Os01g0586600 Os01g0586600 protein, Oryza sativa [Q0JLN6]

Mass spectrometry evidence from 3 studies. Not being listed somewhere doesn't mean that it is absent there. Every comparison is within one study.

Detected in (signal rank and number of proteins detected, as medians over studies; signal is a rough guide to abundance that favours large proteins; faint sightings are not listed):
* seed	#850 of 6000 (1 study)
* leaf	#3100 of 9100 (2 studies, 1400 to 4800)
* shoot	#2800 of 4300 (1 study)
* shoot (Oryza sativa with Rhizoctonia solani)	#2900 of 4300 (1 study)

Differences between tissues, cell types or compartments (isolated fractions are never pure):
* seed vs leaf — Oryza sativa — 2.1x higher (n=3)